Uck1 Uridine-cytidine kinase 1 in Mus musculus

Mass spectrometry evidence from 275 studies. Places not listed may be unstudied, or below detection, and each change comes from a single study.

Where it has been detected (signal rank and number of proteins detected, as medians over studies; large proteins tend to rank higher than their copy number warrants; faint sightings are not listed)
MIN6 cells; no. 300 of 8300 (1 study)
primary neurons; no. 920 of 9200 (1 study)
adipose tissue; no. 950 of 6500 (1 study)
brown adipose tissue; no. 1000 of 4300 (11 studies, middle half 890 to 1200)
gonadal adipose tissue; no. 1400 of 6400 (1 study)
testis; no. 2000 of 8400 (3 studies, 1700 to 3600)
forebrain excitatory neurons; no. 1600 of 4700 (1 study)
marginal zone B cells; no. 1600 of 4900 (1 study)
splenic marginal zone B cells; no. 1600 of 4900 (1 study)
subcutaneous white adipose tissue; no. 1800 of 6100 (3 studies, 1400 to 2300)
microglia; no. 1900 of 6300 (7 studies, 1400 to 2700)
small cell lung cancer cells; no. 1800 of 5700 (1 study)
bone marrow; no. 2100 of 7600 (2 studies, 1400 to 2900)
spinal cord macrophages; no. 2300 of 8400 (1 study)
neural retina; no. 2000 of 6200 (2 studies, 1800 to 2300)
hypothalamus; no. 2200 of 6200 (6 studies, 1400 to 3200)
subcutaneous adipose tissue; no. 2200 of 6200 (2 studies)
epididymal white adipose tissue; no. 2300 of 6200 (3 studies, 1600 to 2800)
ovary; no. 2500 of 6900 (2 studies, 2000 to 2900)
spleen B cells; no. 2300 of 5900 (2 studies, 2200 to 2400)
kidney; no. 2300 of 5900 (16 studies, middle half 1900 to 2600)
cultured microglia; no. 2500 of 7000 (1 study)
kidney tubules; no. 2300 of 6100 (2 studies, 2200 to 2500)
retina; no. 2000 of 4500 (9 studies, middle half 1600 to 2600)
thymus; no. 2700 of 7900 (2 studies, 2300 to 3100)
visceral adipose tissue; no. 2400 of 6300 (2 studies, 2400 to 2500)
cortex; no. 2600 of 6700 (1 study)
lung adenocarcinoma cells; no. 2300 of 5500 (1 study)
peritoneal macrophages; no. 2700 of 6800 (1 study)
B16 cells; no. 2400 of 5600 (1 study)
activated CD4+ T cells; no. 2200 of 4600 (2 studies, 2100 to 2300)
CLU177 cells; no. 2100 of 4100 (1 study)
spleen; no. 2900 of 7500 (9 studies, middle half 2300 to 3200)
cerebellum; no. 2600 of 6000 (5 studies, 1900 to 4000)
splenic red pulp macrophages; no. 2700 of 6400 (1 study)
liver sinusoidal endothelial cells; no. 2700 of 6500 (1 study)
pancreatic islets; no. 2900 of 7200 (4 studies, 2500 to 3700)
glomerulus; no. 2700 of 6300 (3 studies, 2300 to 3200)
bone marrow-derived macrophages; no. 2700 of 6300 (6 studies, 1900 to 3800)
activated B cells; no. 3100 of 7800 (2 studies, 2700 to 3500)
astrocytes; no. 3000 of 6800 (2 studies, 1900 to 4000)
tendon; no. 2200 of 3600 (1 study)
nucleus accumbens; no. 2600 of 5400 (1 study)
cerebral cortex; no. 3000 of 6900 (6 studies, 2700 to 4600)
C2C12 cells; no. 3100 of 7200 (1 study)
hippocampus; no. 2800 of 6000 (15 studies, middle half 2300 to 3300)
muscle stem cells; no. 3000 of 6900 (1 study)
glomeruli; no. 3700 of 9700 (1 study)
intestine; no. 3300 of 7800 (2 studies, 3100 to 3600)
blood progenitor cells; no. 3400 of 8300 (1 study)
reprogrammed hepatocytes; no. 2300 of 3800 (1 study)
GT1-7 cells; no. 2300 of 3700 (1 study)
dorsal root ganglion; no. 3400 of 7900 (3 studies, 3000 to 3700)
liver; no. 2900 of 5700 (41 studies, middle half 2500 to 3200)
left atrium; no. 2800 of 5300 (2 studies, 2200 to 3400)
large intestine; no. 3300 of 7300 (1 study)
brain; no. 3200 of 6700 (20 studies, middle half 2700 to 3500)
lung; no. 3200 of 6800 (10 studies, middle half 2900 to 3500)
C2C12 myotubes; no. 2900 of 5300 (2 studies, 1600 to 4100)
Hoxb8-derived macrophages; no. 2800 of 5100 (2 studies, 2700 to 2900)
B cells; no. 3300 of 6800 (2 studies, 1800 to 4800)
dentate gyrus; no. 2800 of 4700 (1 study)
diaphragm; no. 3200 of 6100 (1 study)
fibroblasts; no. 2800 of 4800 (1 study)
pancreatic cancer organoids; no. 2900 of 5100 (1 study)
lung tumor; no. 2900 of 5000 (2 studies, 2700 to 3000)
aorta; no. 2600 of 4200 (2 studies, 2500 to 2800)
T cells; no. 3500 of 7400 (1 study)
colon; no. 3700 of 8200 (4 studies, 1900 to 4900)
mIMCD-3 cells; no. 2800 of 4700 (1 study)
sciatic nerve; no. 3400 of 6800 (2 studies)
right atrium; no. 3100 of 5500 (2 studies, 2500 to 3700)
hepatocytes; no. 3400 of 6600 (3 studies, 1900 to 4200)
gonadal white adipocytes; no. 3700 of 7600 (1 study)
dentate gyrus granule cell layer; no. 2600 of 3700 (1 study)
embryonic fibroblasts; no. 3500 of 6900 (7 studies, 2000 to 4600)
kidney glomerulus; no. 4000 of 8800 (1 study)
quadriceps muscle; no. 2700 of 4000 (1 study)
brain endothelial cells; no. 3600 of 7200 (1 study)
neuroblastoma tumor; no. 3900 of 8200 (2 studies, 3600 to 4200)
thalamus; no. 4000 of 8800 (1 study)
ML-1 cells; no. 3600 of 7000 (1 study)
naive CD4+ T cells; no. 2900 of 4500 (1 study)
Hepa 1-6 cells; no. 3800 of 7800 (1 study)
striatum; no. 3600 of 6700 (4 studies, 3300 to 4300)
Ba/F3 cells; no. 3200 of 5300 (2 studies, 2600 to 3700)
B16-F10 cells; no. 3800 of 7400 (1 study)
forebrain; no. 3800 of 7600 (1 study)
CD4+ T cells; no. 3700 of 7100 (5 studies, 3000 to 4400)
prefrontal cortex; no. 3300 of 5600 (4 studies, 3200 to 4200)
midbrain; no. 3200 of 5100 (1 study)
spermatogonia; no. 3800 of 7300 (1 study)
stomach; no. 4000 of 7700 (2 studies, 3400 to 4600)
embryonic cerebral cortex; no. 3600 of 6200 (2 studies, 2800 to 4500)
colon epithelial cells; no. 3800 of 6800 (3 studies, 2200 to 4200)
CD8+ T cells; no. 3900 of 7100 (6 studies, 3300 to 4400)
proximal colon; no. 3600 of 5900 (1 study)
BV-2 cells; no. 4000 of 7100 (2 studies, 3400 to 4700)
pancreas; no. 4200 of 7900 (1 study)
immortalized macrophages; no. 3400 of 4900 (1 study)
mast cells; no. 3900 of 6600 (1 study)
NIH-3T3 cells; no. 4000 of 6800 (1 study)
cytotoxic T cells; no. 4000 of 6600 (1 study)
spinal cord stem cell cultures; no. 4400 of 7700 (1 study)
ileum; no. 3900 of 6100 (1 study)
posterior presomitic mesoderm; no. 4500 of 7800 (1 study)
podocytes; no. 4400 of 7400 (1 study)
MutuDC cells; no. 4100 of 6400 (1 study)
heart; no. 3900 of 6000 (5 studies, 2200 to 4600)
spermatocytes; no. 4200 of 7000 (1 study)
distal colon; no. 3900 of 6000 (1 study)
cortical neurons; no. 4500 of 7700 (2 studies)
forearm bone; no. 4100 of 6400 (1 study)
small intestine; no. 4000 of 6000 (2 studies, 3400 to 4600)
tenocytes; no. 4100 of 6200 (1 study)
blood myeloid cells; no. 4100 of 6000 (1 study)
round spermatids; no. 4500 of 7000 (1 study)
hematopoietic progenitor cells; no. 4300 of 6600 (1 study)
skeletal muscle; no. 4300 of 6500 (3 studies, 2300 to 5700)
femur; no. 4200 of 6200 (1 study)
somites; no. 4700 of 7500 (1 study)
pelvis; no. 4300 of 6100 (1 study)
Th2 cells; no. 4600 of 7100 (1 study)
lymph node T cells; no. 4600 of 7000 (1 study)
intestinal epithelial cells; no. 4700 of 7300 (1 study)
hepatoma cells; no. 5200 of 8600 (1 study)

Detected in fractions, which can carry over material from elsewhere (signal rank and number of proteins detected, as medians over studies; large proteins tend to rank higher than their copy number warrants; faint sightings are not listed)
bone marrow, cytoplasm; no. 1900 of 7300 (1 study)

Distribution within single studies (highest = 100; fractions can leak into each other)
microglia 100, cultured microglia 36, BV-2 cells 7
gonadal adipose tissue 100, subcutaneous white adipose tissue 93, kidney 55, lung 48, down to heart 15
dorsal spinal cord 100, dorsal root ganglion 34, sciatic nerve 26, paw skin 7

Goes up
mouse embryonic stem cell-derived gastruloids; 48 h vs 0 h: quantified only in 48 h (n=3)
kidney of C57BL/6J mice; 4 weeks vs 1 week of age: 1.6-fold (n=10)
mouse kidney medullary (KM) cells; ethanol vs untreated, in Bbs4 knockout cells: quantified only in Bbs4 KO EtOH (n=3)
liver of male C57BL/6 mice; NPLC0393 vs no NPLC0393, both with CCl4: 1.6-fold (n=3)
liver tissue of adult male C57BL/6N mice on a high-fat diet vs liver tissue of adult male C57BL/6N mice on a chow diet; high-fat diet vs chow diet, both vehicle-treated: 1.7-fold (n=3)
subcutaneous white adipose tissue of male C57BL/6J mice; cold (5 °C) vs thermoneutral (30 °C), 3 weeks: 1.7-fold (n=5)
white adipose tissue of mice; 5% protein vs 20% protein diet, both high-carbohydrate, wild type: 1.9-fold (n=4)

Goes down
3T3-L1 adipocytes differentiated in culture; Lactobacillus reuteri lysate vs untreated, day 8 of differentiation: 2.5-fold (n=4)
CD19+ B cells sorted from lymph nodes of adult C57BL/6 mice; LPS and IL-4 (24 h) vs naive: 1.5-fold (n=3)
B cells purified from lymph nodes of adult C57BL/6 mice; anti-CD40 + IL-4 (40 h) vs naive: 2.3-fold (n=3)
B cells purified from lymph nodes of adult C57BL/6 mice; anti-IgM (40 h) vs naive: 2.4-fold (n=3)
B cells purified from lymph nodes of adult C57BL/6 mice; anti-IgM + anti-CD40 (40 h) vs naive: 2.6-fold (n=3)
B cells purified from lymph nodes of adult C57BL/6 mice; anti-IgM + anti-CD40 + IL-4 (40 h) vs naive: 3-fold (n=3)
B cells purified from lymph nodes of adult C57BL/6 mice; anti-IgM + IL-4 (40 h) vs naive: 2.9-fold (n=3)
brown adipose tissue of adult mice; germline Ucp1 knockout vs wild type: 1.3-fold (n=8)
interscapular brown adipose tissue of mice; high-fat diet vs normal chow diet: 1.6-fold (n=4)
EpCAM+ colonic epithelial cells sorted from distal colon of C57BL/6 mice; wild-type C. rodentium-attached cells (6 dpi) vs uninfected: 2-fold (n=3)
EpCAM+ colonic epithelial cells sorted from distal colon of C57BL/6 mice; CRM12 C. rodentium-attached cells (6 dpi) vs uninfected: 2-fold (n=3)
EpCAM+ colonic epithelial cells sorted from distal colon of C57BL/6 mice; C. rodentium-attached vs non-attached cells, wild-type infection at 6 dpi: 1.4-fold (n=3)
intestinal epithelial cells isolated from the colon of mice; wild-type Citrobacter rodentium infection vs uninfected: 1.5-fold (n=2)
livers of adult female mice after 24 h fasting; hepatocyte Tsc1 knockout with RagA GTP vs wild type: 1.5-fold (n=4)
subcutaneous white adipose tissue of adult male C57BL/6 mice; high-fat diet vs control diet: 1.5-fold (n=6)
subcutaneous white adipose tissue of adult male C57BL/6 mice; high-fat diet in low responders vs control diet: 1.6-fold (n=5)

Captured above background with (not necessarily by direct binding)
streptavidin pull-downs of APEX2-biotinylated proteins from the substantia nigra pars compacta of adult mice with Anxa1-Cre-targeted dopamine neurons; Anxa1-Cre APEX2 pull-down vs Cre-negative control, Lrrk2 G2019S vehicle: 5.1-fold (n=3)

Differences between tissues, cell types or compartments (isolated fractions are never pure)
Mus musculus; distal vs proximal colon epithelium: quantified only in proximal colon (n=4)
Mus musculus; dorsal spinal cord vs dorsal root ganglia: 3-fold higher (n=6)
Mus musculus; kidney vs brain: 1.4-fold higher (n=2)
Mus musculus nuclear extract; kidney vs liver, ZT10: 1.9-fold higher (n=3)
Mus musculus; liver vs brain: 1.4-fold higher (n=2)
Mus musculus; outer nuclear layer vs photoreceptor segments, in control mice: 1.5-fold lower (n=6)
Mus musculus; thymus vs spleen: 2.1-fold lower (n=3)